EYA3 Protein phosphatase EYA3 in Homo sapiens

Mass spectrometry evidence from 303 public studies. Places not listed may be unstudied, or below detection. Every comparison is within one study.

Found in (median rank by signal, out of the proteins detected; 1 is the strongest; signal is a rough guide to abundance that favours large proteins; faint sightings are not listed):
  NT2-D1 cells	rank 860 of 4800 (1 study)
  NLF cells	rank 1100 of 3600 (1 study)
  NBL-S cells	rank 1300 of 3900 (1 study)
  OV231 cells	rank 2700 of 7200 (1 study)
  SK-MEL-239 cells	rank 2300 of 4700 (1 study)
  KM12L4a cells	rank 2600 of 5600 (1 study)
  prostate cancer cells	rank 3400 of 9600 (1 study)
  cervical squamous cell carcinoma cells	rank 2800 of 6300 (1 study)
  T cells	rank 2600 of 5400 (1 study)
  SK-OV-3 cells	rank 2000 of 2900 (1 study)
  Flp-In T-REx 293 cells	rank 3300 of 8300 (1 study)
  iPS cells	rank 3100 of 7100 (2 studies, 2600 to 3700)
  IGROV1 cells	rank 2700 of 5200 (1 study)
  lymphoma cell lines	rank 3500 of 9100 (1 study)
  mammary xenograft tumor (Homo sapiens with Mus musculus)	rank 3500 of 8100 (1 study)
  PEO1 cells	rank 3100 of 6300 (1 study)
  OV81.2 cells	rank 3300 of 7200 (1 study)
  hESC-derived organoids	rank 3300 of 7200 (1 study)
  KYSE-270 cells	rank 3500 of 8300 (1 study)
  HEK293T cells	rank 3300 of 7100 (20 studies, middle half 2700 to 3700)
  HT-1080 cells	rank 3600 of 8200 (3 studies, 2900 to 5500)
  KBM-7 cells	rank 3500 of 7500 (1 study)
  skin-derived mast cells	rank 2600 of 4100 (1 study)
  iPSC-derived cardiomyocytes	rank 4200 of 11000 (1 study)
  KM12 cells	rank 2800 of 4300 (1 study)
  1BR3-hTERT cells	rank 3600 of 7400 (1 study)
  NALM-6 cells	rank 3800 of 8100 (1 study)
  22Rv1 cells	rank 3400 of 6300 (4 studies, 3000 to 4000)
  telencephalic organoids	rank 3300 of 5900 (1 study)
  MEG-01 cells	rank 3600 of 7400 (1 study)
  OVCAR-3 cells	rank 4000 of 8700 (2 studies, 2700 to 5200)
  colon cancer cells	rank 3300 of 6100 (1 study)
  NCI-H929 cells	rank 4000 of 8500 (1 study)
  DLD-1 cells	rank 4100 of 8900 (3 studies, 3300 to 5100)
  HEK293 cells	rank 3700 of 7200 (21 studies, middle half 2600 to 4300)
  induced pluripotent stem cells	rank 3800 of 7800 (10 studies, middle half 3100 to 4100)
  trophectoderm-like cells	rank 4000 of 8600 (1 study)
  H441 cells	rank 3800 of 7700 (2 studies, 3600 to 4100)
  EA.hy926 cells	rank 3900 of 7900 (2 studies, 3400 to 4300)
  midbrain organoids	rank 3500 of 6300 (1 study)
  VCaP cells	rank 3500 of 6300 (2 studies, 3100 to 3900)
  RKO cells	rank 3300 of 5500 (2 studies, 2400 to 4200)
  MM.1S cells	rank 3700 of 7000 (3 studies, 3600 to 4700)
  K562 cells	rank 3700 of 7000 (15 studies, middle half 3000 to 4100)
  NCI-H660 cells	rank 4300 of 9500 (1 study)
  MD55A3 cells	rank 3900 of 7700 (1 study)
  SKOV3-IP1 cells	rank 3600 of 6300 (1 study)
  HCT-15 cells	rank 3300 of 5400 (1 study)
  Kasumi-1 cells	rank 2900 of 4200 (1 study)
  embryoid bodies	rank 4400 of 9500 (1 study)
  HaCaT cells (Homo sapiens with Human alphaherpesvirus 1)	rank 3700 of 6600 (1 study)
  HAP1 cells	rank 3800 of 7100 (8 studies, middle half 3600 to 4300)
  H460 cells	rank 3700 of 6500 (1 study)
  neural progenitor cells	rank 3900 of 7300 (3 studies, 2800 to 4800)
  TIG-3 cells	rank 3700 of 6700 (1 study)
  A2780 cells	rank 4000 of 7600 (2 studies, 3400 to 4500)
  A673 cells	rank 3500 of 5900 (2 studies, 3400 to 3600)
  pancreatic cancer cells	rank 3600 of 6300 (1 study)
  GP2d cells	rank 3600 of 6200 (1 study)
  JJN-3 cells	rank 4200 of 8400 (1 study)
  U2OS cells	rank 3900 of 7000 (8 studies, middle half 3000 to 4100)
  SK-MEL-28 cells	rank 4900 of 11000 (1 study)
  SK-N-BE(2) cells	rank 3900 of 6800 (2 studies, 3800 to 3900)
  cancer cell lines	rank 3800 of 6600 (1 study)
  D283 Med cells	rank 4600 of 9600 (1 study)
  A375 cells	rank 3700 of 6200 (7 studies, 2700 to 4500)
  fibroblasts (Homo sapiens with Human betaherpesvirus 5)	rank 4000 of 6900 (1 study)
  melanoma cells	rank 4100 of 7400 (1 study)
  HCT116 cells	rank 3900 of 6700 (15 studies, middle half 3100 to 4100)
  embryonic stem cells	rank 4300 of 8100 (4 studies, 1600 to 4600)
  293T cells	rank 4200 of 7600 (1 study)
  293T cells (Homo sapiens with Severe acute respiratory syndrome coronavirus 2)	rank 4200 of 7600 (1 study)
  SW1463 cells	rank 4500 of 8600 (1 study)
  SW620 cells	rank 4000 of 6800 (3 studies, 3600 to 5000)
  HFFF-TERT fibroblasts	rank 4100 of 7000 (1 study)
  LX-2 cells	rank 4200 of 7300 (2 studies, 4100 to 4200)
  A431 cells	rank 4400 of 8000 (2 studies, 4300 to 4400)
  QBI-293 cells	rank 4100 of 7000 (1 study)
  U937 cells	rank 3900 of 6400 (3 studies, 3400 to 4100)
  Ishikawa cells	rank 4100 of 6800 (1 study)
  K029A cells	rank 4000 of 6600 (1 study)
  OVCAR-8 cells	rank 3800 of 6000 (1 study)
  AML cells	rank 4000 of 6600 (1 study)
  Merkel cell carcinoma xenograft tumor (Homo sapiens with Mus musculus)	rank 5100 of 11000 (1 study)
  cerebral organoids	rank 4200 of 7200 (2 studies, 3800 to 4600)
  iPSC-derived midbrain progenitor cells	rank 4100 of 6700 (1 study)
  A375R cells	rank 3700 of 5600 (1 study)
  LNCaP cells	rank 4100 of 6600 (3 studies, 3900 to 4900)
  HFFF-TERT fibroblasts (Homo sapiens with Vaccinia virus)	rank 4300 of 7200 (1 study)
  Jurkat cells	rank 4400 of 7600 (6 studies, 3900 to 5200)
  SK-MEL-2 cells	rank 4100 of 6600 (1 study)
  SH-SY5Y cells	rank 4500 of 8000 (10 studies, middle half 4100 to 5000)
  induced neurons	rank 4500 of 8000 (2 studies, 3600 to 5400)
  MV4-11 cells	rank 4400 of 7400 (3 studies, 3300 to 4400)
  cancer-associated fibroblasts	rank 4100 of 6400 (1 study)
  Ramos cells	rank 4200 of 6700 (2 studies, 3800 to 4600)
  mesenchymal stem cells	rank 4400 of 7500 (1 study)
  LS180 cells	rank 5300 of 11000 (1 study)
  MDA-MB-231 cells	rank 4500 of 7700 (1 study)
  KM12C cells	rank 4200 of 6800 (1 study)
  HL-60 cells	rank 3900 of 5900 (1 study)
  UT-7 cells	rank 4000 of 5900 (1 study)
  SU.86.86 cells	rank 4600 of 7900 (1 study)
  HepG2 cells	rank 4700 of 8200 (9 studies, middle half 4600 to 5300)
  dermal microvascular endothelial cells	rank 4200 of 6500 (1 study)
  HFFF2 cells (Homo sapiens with Human betaherpesvirus 5)	rank 4300 of 6800 (1 study)
  HaCaT cells	rank 4800 of 8400 (3 studies, 3700 to 5100)
  MCF-7 cells	rank 4600 of 7700 (6 studies, 3800 to 5600)
  SUM159PT cells	rank 4200 of 6400 (1 study)
  SW480 cells	rank 4800 of 8200 (4 studies, 3600 to 5400)
  TEX cells	rank 4300 of 6800 (1 study)
  Huh7 cells (Homo sapiens with Severe acute respiratory syndrome coronavirus 2)	rank 4600 of 7600 (1 study)
  cultured cancer cells	rank 4800 of 8300 (1 study)
  PSN1 cells	rank 5000 of 8900 (1 study)
  1321N1 cells	rank 5500 of 11000 (1 study)
  BT-549 cells	rank 4500 of 7200 (2 studies, 4500 to 4600)
  OECM-1 cells	rank 4400 of 6700 (1 study)
  HUVEC	rank 5100 of 8900 (2 studies, 4700 to 5400)
  HT-29 cells	rank 4700 of 7500 (3 studies, 3900 to 4700)
  iPSC-derived cardiac cells	rank 4500 of 6800 (1 study)
  DU145 cells	rank 4300 of 6200 (2 studies, 4100 to 4400)
  foreskin fibroblasts	rank 5100 of 9000 (1 study)
  T-REx-293 cells	rank 5100 of 8900 (1 study)
  BLM cells	rank 4800 of 7700 (1 study)
  head and neck squamous cell carcinoma tumor	rank 5200 of 9200 (1 study)
  pancreatic islets	rank 4600 of 6900 (1 study)
  Huh7 cells	rank 5000 of 8200 (5 studies, 4200 to 6400)
  NCI-H1568 cells	rank 4700 of 7200 (1 study)
  CD34+ hematopoietic stem/progenitor cells	rank 4600 of 7000 (1 study)
  PC-3 cells	rank 4700 of 7200 (4 studies, 2800 to 5500)
  EBC-1 cells	rank 4700 of 7100 (1 study)
  umbilical vein endothelial cells	rank 4500 of 6500 (1 study)
  mobilized peripheral blood CD34+ cells	rank 5100 of 8300 (1 study)
  LS1034 cells	rank 5000 of 7900 (1 study)
  LPS141 cells	rank 5100 of 8200 (1 study)
  fibroblasts (Homo sapiens with human cytomegalovirus)	rank 4600 of 6600 (1 study)
  SaOS-2 cells	rank 4700 of 7000 (1 study)
  fibroblasts	rank 4800 of 7200 (2 studies, 4500 to 5100)
  U-87 MG cells	rank 4900 of 7400 (1 study)
  HFFF2 cells	rank 4700 of 6700 (1 study)
  A549 cells	rank 5100 of 8000 (2 studies, 4500 to 5700)
  HEK293 Flp-In cells	rank 5300 of 8400 (1 study)
  HFFF-TERT fibroblasts (Homo sapiens with Human betaherpesvirus 5)	rank 5100 of 7800 (1 study)
  SNU-C5 cells	rank 5200 of 8000 (1 study)
  OCI-Ly1 cells	rank 5200 of 7900 (1 study)
  SNU-C5 cells (Homo sapiens with Escherichia coli)	rank 5600 of 9100 (1 study)
  PANC-1 cells	rank 5300 of 8200 (2 studies, 5200 to 5400)
  SEM cells	rank 5300 of 8100 (1 study)
  OPM-2 cells	rank 5300 of 8100 (1 study)
  T-ALL cells	rank 5100 of 7500 (1 study)
  MDA-MB-468 cells	rank 6100 of 11000 (1 study)
  HMC3 cells	rank 5400 of 8200 (1 study)
  LP-1 cells	rank 5400 of 8100 (1 study)
  MIA PaCa-2 cells	rank 5700 of 8600 (1 study)
  lentoid bodies	rank 5700 of 8700 (1 study)
  brain endothelial cells	rank 5600 of 8500 (1 study)
  NCI-H2030 cells	rank 5500 of 7900 (1 study)
  colorectal tumor	rank 6400 of 10000 (1 study)
  aortic endothelial cells	rank 6000 of 8600 (1 study)

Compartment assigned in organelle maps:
  nucleus	NCI-H1975 cells, NCI-H2009 cells
  nucleosol	MCF7 cells, NCI-H322 cells

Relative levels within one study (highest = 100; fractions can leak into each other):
  HCC1569 cells 100, HCC70 cells 66, HCC1187 cells 59, HCC1954 cells 56, down to SK-BR-3 cells 33
  SUM149PT cells 100, CAL-51 cells 78, HCC1143 cells 52, MCF7 cells 52, down to HCC1419 cells 40
  KYSE-270 cells 100, SU.86.86 cells 41, TT cells 22, COR-L24 cells 9
  HEK293T cells 100, CAL-33 cells 60, Jurkat cells 49, SK-N-AS cells 47
  HEK293T cells 100, HCT116 cells 64, RPE1 cells 37, U2OS cells 34
  HuH-6 cells 100, Huh7 cells 94, HepG2 cells 72, HLF cells 67, down to SNU-182 cells 31
  MOLM-16 cells 100, K562 cells 64, NOMO-1 cells 44

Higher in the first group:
  EBV infection (2 days) vs uninfected [primary B cells isolated from human peripheral blood and cultured]: 2.1× (n=3)
  EBV infection (4 days) vs uninfected [primary B cells isolated from human peripheral blood and cultured]: 2.9× (n=3)
  EBV infection (7 days) vs uninfected [primary B cells isolated from human peripheral blood and cultured]: 2.8× (n=3)
  EBV infection (14 days) vs uninfected [primary B cells isolated from human peripheral blood and cultured]: 2.6× (n=3)
  EBV infection (28 days) vs uninfected [primary B cells isolated from human peripheral blood and cultured]: 2.3× (n=3)
  SARS-CoV-2 infection (24 h) vs mock [human Calu-3 cells]: 1.3× (n=3)
  STBD1 siRNA knockdown vs control siRNA [human clear cell renal cell carcinoma (ccRCC) cell line cells]: 1.7× (n=3)
  5 µM FRB56 vs untreated [patient-derived GNS166 glioma stem cells cultured as adherent neural stem cell cultures]: 1.6× (n=4)
  CB039 (24 h) vs DMSO [human HCT-116 colon cancer cells]: 1.8× (n=4)
  CB093 (24 h) vs DMSO [human HCT-116 colon cancer cells]: 1.5× (n=4)
  indisulam (24 h) vs DMSO [human HCT116 cells]: 2.4× (n=6)
  heat shock vs control [crude chromatin fraction of human HEK293 cells]: 4.7× (n=3)
  heat shock followed by recovery vs control [crude chromatin fraction of human HEK293 cells]: 3.6× (n=3)
  HNF4A DNA-binding domain deletion vs wild type, at day 9 [hepatic progenitor cells (day 9 of differentiation) derived from human embryonic stem cells]: quantified only in Day 9 DBD mutant (n=4)
  chronic BRAF-inhibitor resistant vs parental, both DMSO-treated [human K029A melanoma cells]: 1.5× (n=3)
  squamous cell carcinoma vs adenocarcinoma [early-stage non-small cell lung cancer tumours]: 1.3× (n=32)
  large cell neuroendocrine carcinoma vs adenocarcinoma [early-stage non-small cell lung cancer tumours]: 2.1× (n=10)

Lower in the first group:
  6 Gy irradiation (48 h) vs untreated, in PBRM1 knockout cells [human 1BR3-hTERT immortalized fibroblasts]: 1.4× (n=2)
  osteogenic induction for 14 days vs growth medium (day 0), mock control cells [human ASC/TERT1 adipose-derived mesenchymal stem cells carrying an empty vector]: 2.8× (n=3)
  SARS-CoV-2 infection vs mock, both vehicle-treated [primary normal human bronchial epithelial cells (NHBE) grown in culture]: quantified only in mock vehicle (n=6)
  RS-35d (20 µM, 24 h) vs DMSO vehicle [human BxPC-3 pancreatic ductal adenocarcinoma cells]: 2.3× (n=3)
  cortical organoids (IDMA medium) vs undifferentiated iPSCs [10-week cortical organoids differentiated from human induced pluripotent stem cells vs human induced pluripotent stem cells (UCLiOO017-A-1 line)]: 1.7× (n=3)
  embryoid body differentiation vs undifferentiated stem cells [embryoid bodies differentiated from human HS980 embryonic stem cells vs human HS980 embryonic stem cells]: 1.3× (n=3)
  doxycycline-induced EWSR1-FLI1 knockdown vs untreated [human EW-1 Ewing sarcoma cells with doxycycline-inducible EWSR1-FLI1 shRNA]: 1.6× (n=3)
  gefitinib-resistant HCC827/GR vs parental HCC827 [human HCC827 lung adenocarcinoma cells]: 2.1× (n=3)
  MRPS27 knockout vs wild type [human HEK293 cells]: quantified only in wild-type (n=4)
  MG132 vs DMSO in complete medium [human HEK293T cells]: 1.5× (n=4)
  MG132 vs DMSO in cysteine-free medium [human HEK293T cells]: 1.8× (n=4)
  narciclasine (24 h) vs DMSO [human HMC3 microglial cells]: 3.1× (n=3)
  miR-940 overexpression vs control pre-miR transfection [human HT-1080 fibrosarcoma cells]: quantified only in control miR (n=4)
  PSTK knockout vs wild type, both treated with BSO [human HT-1080 cells]: 1.6× (n=5)
  replicative senescent vs proliferative, both ATP-supplemented [NP-40-soluble fraction of human IMR90 lung fibroblasts]: 1.5× (n=4)
  induced hepatocytes vs iPSCs, both control [induced hepatocytes differentiated from human iPSCs in culture vs human induced pluripotent stem cells]: quantified only in iPSC control (n=5)
  ATG12 knockout vs wild type [day-12 induced neurons derived from human H9 embryonic stem cells]: 1.3× (n=3)
  day 7 of neuronal induction vs undifferentiated iPSCs [human iPSC-derived cells carrying doxycycline-inducible NGN2, cultured feeder-free]: 3.2× (n=3)
  day 14 of neuronal induction vs undifferentiated iPSCs [human iPSC-derived cells carrying doxycycline-inducible NGN2, cultured feeder-free]: 2.8× (n=3)
  day 60 vs day 5 of maturation, wild type [human iPSC-derived cardiomyocytes]: 2.8× (n=3)
  iPSC-derived endothelial cells (day 21) vs undifferentiated iPSCs [human iPSC-derived endothelial cells vs human induced pluripotent stem cells]: 3.6× (n=3)
  day 17 of differentiation vs day 0 [human induced pluripotent stem cells differentiated into keratinocytes in culture]: 1.9× (n=5)
  day 7 of neuronal differentiation vs undifferentiated iPSCs [human KOLF2.1J iPSCs differentiated into neurons in culture]: 1.6× (n=5)
  day 10 of neuronal differentiation vs undifferentiated iPSCs [human KOLF2.1J iPSCs differentiated into neurons in culture]: 1.8× (n=5)
  day 14 of neuronal differentiation vs undifferentiated iPSCs [human KOLF2.1J iPSCs differentiated into neurons in culture]: 1.9× (n=5)
  day 21 of neuronal differentiation vs undifferentiated iPSCs [human KOLF2.1J iPSCs differentiated into neurons in culture]: 2.1× (n=5)
  day 28 of neuronal differentiation vs undifferentiated iPSCs [human KOLF2.1J iPSCs differentiated into neurons in culture]: 2.3× (n=5)
  day 7 of differentiation vs day 0 iPSCs [human Ff-I01 iPSCs differentiated into hepatocyte-like cells in 2D culture]: 1.3× (n=3)
  day 9 of differentiation vs day 0 iPSCs [human Ff-I01 iPSCs differentiated into hepatocyte-like cells in 2D culture]: 1.6× (n=3)
  day 11 of differentiation vs day 0 iPSCs [human Ff-I01 iPSCs differentiated into hepatocyte-like cells in 2D culture]: 2.2× (n=3)
  day 13 of differentiation vs day 0 iPSCs [human Ff-I01 iPSCs differentiated into hepatocyte-like cells in 2D culture]: 3.2× (n=3); this study has 2 more such comparisons
  PMA vs untreated, in SNORD91A-inactivated cells [human K562 cells with SNORD91A gene inactivated]: 1.6× (n=4)
  heat shock (0 h recovery) vs mock shock [NP-40-soluble proteins of human K562 cells]: 2.5× (n=3)
  heat shock (1 h recovery) vs mock shock [NP-40-soluble proteins of human K562 cells]: 1.9× (n=3)
  heat shock (2 h recovery) vs mock shock [NP-40-soluble proteins of human K562 cells]: 1.9× (n=3)
  hypoxia (1% O2, 48 h) vs normoxia at day 20 [iPSC-derived kidney organoids at day 20 of differentiation]: 1.5× (n=4)
  differentiation day 3 (72 h) vs proliferating myoblasts (day -1) [immortalized human KM155C25 skeletal muscle satellite cells]: 1.3× (n=3)
  differentiation day 4 (96 h) vs proliferating myoblasts (day -1) [immortalized human KM155C25 skeletal muscle satellite cells]: 1.6× (n=3)
  hepatocellular carcinoma tumor vs adjacent non-tumor tissue [liver tissue from patients with hepatocellular carcinoma]: 4.4× (n=124)
  day 15 of differentiation vs day 0, wild type [human LUHMES cells differentiated towards neurons in culture]: 2.9× (n=3)
  palbociclib (7 days) vs DMSO, in serum-containing medium [human MDA-MB-231 breast cancer cells]: 2.4× (n=2)
  palbociclib (7 days) vs DMSO, serum-free medium for the last 24 h [human MDA-MB-231 breast cancer cells]: 2.1× (n=3)
  doxycycline-induced EWSR1-FLI1 knockdown vs untreated [human MHH-ES-1 Ewing sarcoma cells with doxycycline-inducible EWSR1-FLI1 shRNA]: 2× (n=3)
  doxycycline-induced CDS2 knockout vs DMSO vehicle [human OMM2.5 uveal melanoma cells expressing Cas9 with a doxycycline-inducible CDS2 sgRNA]: 1.3× (n=3)
  day 59 duct-like organoids vs day 13 pancreatic progenitors [pancreatic cells differentiated in vitro from human embryonic stem cell line HUES8]: 1.6× (n=3)
  doxycycline-induced EWSR1-FLI1 knockdown vs untreated [human RD-ES Ewing sarcoma cells with doxycycline-inducible EWSR1-FLI1 shRNA]: 1.7× (n=3)
  miR-143 mimic vs scrambled control miRNA [primary human retinal endothelial cells]: 2× (n=4)
  FT671 vs DMSO, undifferentiated [human SH-SY5Y neuroblastoma cells]: 2.1× (n=3)
  retinoic acid in 10% FBS for 6 days vs undifferentiated [human SH-SY5Y neuroblastoma cells]: 1.7× (n=3)
  differentiation for 10 days vs undifferentiated, wild type [human SH-SY5Y neuroblastoma cells]: 2.4× (n=3)
  acidic pH 6.4 vs pH 7.4, both in hypoxia [human SW1222 colorectal cancer cells]: 1.6× (n=3)
  day 60 vs day 40 [intact dorsal forebrain-enriched telencephalic organoids grown from human H9 embryonic stem cells]: 1.5× (n=3)
  day 90 vs day 60 [intact dorsal forebrain-enriched telencephalic organoids grown from human H9 embryonic stem cells]: 1.6× (n=3)
  DON vs untreated [human U937 promonocytic cells]: 1.4× (n=3)
  DON plus prostratin vs untreated [human U937 promonocytic cells]: 1.5× (n=3)

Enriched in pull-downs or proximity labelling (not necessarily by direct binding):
  XIST RNA FISH+ labeling vs control [streptavidin pull-downs of biotinylated proteins from fixed human cultured cells]: 3.5× (n=3)
  BirA*-METTL3 (N-terminal) pull-down vs BirA* alone [streptavidin BioID pull-downs from human HEK293 T-REx Flp-In cells]: quantified only in METTL3 N-term (n=4)
  EYA4-APEX vs cytosolic APEX [APEX proximity-labelling streptavidin pull-downs from human HEK293 cells expressing mu-opioid receptor]: 6.7× (n=3)
  EHMT2-BirA*Flag pull-down vs BirA*Flag alone [streptavidin pull-downs from human HEK293 cells]: 9.3× (n=3)
  BirA*Flag-tLT330 pull-down vs BirA*Flag alone [streptavidin pull-downs from human HEK293 cells]: 2.5× (n=3)
  GlcNAz labeling vs no GlcNAz [GlcNAz click-chemistry pull-downs from human HEK293T cells]: 9.2× (n=3)
  PSMA4-BirA* pull-down vs BirA* alone [streptavidin pull-downs from human HEK293T (Flp-In T-REx 293) cells with tetracycline-induced expression of the biotin ligase BirA*, grown with biotin]: 3.6× (n=4)
  MAFG miniTurbo pull-down (DMSO) vs NLS-miniTurbo control [streptavidin pull-downs of biotinylated proteins from human HEK293T cells expressing miniTurbo fusions]: 29× (n=2)
  ZNF746 miniTurbo pull-down (DMSO) vs NLS-miniTurbo control [streptavidin pull-downs of biotinylated proteins from human HEK293T cells expressing miniTurbo fusions]: quantified only in ZNF746 DMSO (n=3)
  APEX2-lamin A fusion vs free APEX2 [streptavidin pull-downs of biotinylated proteins from live human HEK293T cells expressing APEX2 constructs]: 4.9× (n=4)
  C/EBPα p42-BirA vs BirA alone [neutravidin pull-downs of biotinylated proteins from human NB4 cells expressing BirA ligase]: 4.2× (n=8)
  C/EBPα p30-BirA vs BirA alone [neutravidin pull-downs of biotinylated proteins from human NB4 cells expressing BirA ligase]: 2.9× (n=4)
  Ac4GalNAz-labelled pull-down vs vehicle (DMSO) pull-down [streptavidin pull-downs of newly synthesized extracellular matrix proteins from human NCI-H358 lung carcinoma cells grown in decellularized rat lung scaffolds]: quantified only in scaffold Ac4GalNAz (n=3)
  Ac4GalNAz-labelled pull-down vs vehicle (DMSO) pull-down [streptavidin pull-downs of newly synthesized extracellular matrix proteins from human NCI-H358 lung carcinoma cell tumoroids]: quantified only in tumoroid Ac4GalNAz (n=4)
  TurboID-PML wild type vs TurboID alone [streptavidin pull-downs from human U2OS cell lines stably expressing TurboID constructs]: quantified only in PML WT (n=3)
  myc-BirA*-TLE1 proximity labelling vs myc-BirA* alone [streptavidin pull-downs from human U2OS cells expressing myc-BirA* constructs]: 4.9× (n=2)
  myc-BirA*-TLE3 proximity labelling vs myc-BirA* alone [streptavidin pull-downs from human U2OS cells expressing myc-BirA* constructs]: 20× (n=2)

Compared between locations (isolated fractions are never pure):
  membrane/organelle fraction vs cytosol, resting cells [Homo sapiens CD4+ T cells]: 2.5× lower (n=3)
  nuclear fraction vs cytoplasmic fraction [Homo sapiens HEK293F cells]: 1.6× higher (n=4)
  HepG2 cells vs PH5CH hepatocytes [Homo sapiens]: 1.8× higher (n=3)
  hSYN1::dTomato+ neurons vs SOX2::EGFP+ progenitors at day 40 [Homo sapiens]: 3.6× lower (n=3)

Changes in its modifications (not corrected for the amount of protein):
  K13 acetylation (Q99504): HDAC3 knockout with catalytically inactive HDAC3 vs wild type [human HAP1 cells]: 1.5× higher (n=3)
  S255 phosphorylation (Q99504): 10% serum (10 min) vs untreated [human DLD-1 cells]: 3.3× higher (n=4)
  S256 phosphorylation (Q99504): 10% serum (10 min) vs untreated [human DLD-1 cells]: 15× higher (n=4)
  S256 phosphorylation (Q99504): additional 10% serum (10 min) vs untreated [human SU-DHL-4 cells]: 6.2× lower (n=4)
  S262 phosphorylation (Q99504): DYRK1B-SFB overexpression (doxycycline, 36 h) vs DYRK1B control line [human RPE1 epithelial cells]: 1.5× higher (n=2)
  S438 phosphorylation (Q99504): vvDD-IL2 vaccinia virus infection vs mock [human PANC-1 pancreatic carcinoma cells]: 1.9× lower (n=4)
  T268 phosphorylation (Q99504): 30 min anti-IgM stimulation vs unstimulated, both with DMSO solvent [human BL-2 Burkitt lymphoma cells]: 1.7× lower (n=2)
  T269 phosphorylation (Q99504): hypoxia and glucose deprivation vs normoxia and glucose-replete [human 5637 bladder cancer cells]: quantified only in 5637 normoxia (n=3)
  T269 phosphorylation (Q99504): 10% serum (10 min) vs untreated [human HaCaT cells]: 220× lower (n=4)
  T269 phosphorylation (Q99504): Salmonella infection (30 min) vs uninfected [human HCT116 cells]: 2.7× lower (n=3)
  T269 phosphorylation (Q99504): MRTX1257 (24 h) vs DMSO [human MIA PaCa-2 pancreatic cancer cells]: 1.8× lower (n=4)